5566119 V-type proton ATPase subunit C in Aedes aegypti [A0A2Z4EF26]

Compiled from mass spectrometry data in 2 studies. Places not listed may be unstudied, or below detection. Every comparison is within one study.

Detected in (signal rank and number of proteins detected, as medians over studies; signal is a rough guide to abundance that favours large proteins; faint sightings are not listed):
- larva  no. 140 of 860 (1 study)
- testis (Aedes aegypti with Wolbachia pipientis)  no. 300 of 2400 (1 study)
- adult female  no. 240 of 450 (1 study)

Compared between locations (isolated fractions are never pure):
- early embryo vs testis — Aedes aegypti — 5.4-fold lower (n=3)